Title: Helicobacter pylori prs (Ribose-phosphate pyrophosphokinase)

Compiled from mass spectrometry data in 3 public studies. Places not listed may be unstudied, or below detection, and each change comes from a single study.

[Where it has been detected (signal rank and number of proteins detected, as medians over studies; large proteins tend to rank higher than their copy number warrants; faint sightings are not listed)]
• cultured cells — no. 390 of 1100 (3 studies, 380 to 710)

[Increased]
• trypsin shaving vs no trypsin, 10 min, unfixed cells [shaving supernatant of live Helicobacter pylori strain J99 cells]: 4.5x (n=4)
• trypsin shaving vs no trypsin, 20 min, unfixed cells [shaving supernatant of live Helicobacter pylori strain J99 cells]: 8.1x (n=4)
• trypsin shaving vs no trypsin, 30 min, unfixed cells [shaving supernatant of live Helicobacter pylori strain J99 cells]: 10x (n=4)
• trypsin shaving vs no trypsin, 30 min, PFA-fixed cells [shaving supernatant of live Helicobacter pylori strain J99 cells]: 1.8x (n=4)